BP2183 Uncharacterized protein in Bordetella pertussis

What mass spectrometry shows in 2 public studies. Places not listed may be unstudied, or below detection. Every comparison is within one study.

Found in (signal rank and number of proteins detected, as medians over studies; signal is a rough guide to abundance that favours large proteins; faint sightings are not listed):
  cultured cells  no. 960 of 1900 (2 studies, 820 to 1100)

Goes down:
  Bordetella pertussis Tohama I bacterial cells grown in Stainer-Scholte medium; JN1 rplN 5'-UTR mutant vs wild type: 2.5x (n=3)
  Bordetella pertussis Tohama I cells grown in Stainer-Scholte medium; 50 mM MgSO4 modulating conditions vs non-modulating conditions, in wild type: 3.4x (n=5)